GLYMA_16G018300 (Pyruvate dehydrogenase E1 component subunit alpha), Glycine max

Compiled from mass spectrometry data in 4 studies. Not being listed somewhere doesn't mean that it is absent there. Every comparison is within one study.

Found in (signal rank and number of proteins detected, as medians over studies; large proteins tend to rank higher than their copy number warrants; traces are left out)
leaf [#1300 of 7200 (1 study)]
seed [#1800 of 3500 (1 study)]
root [#2600 of 5500 (1 study)]
alternative protein food [#2900 of 4300 (1 study)]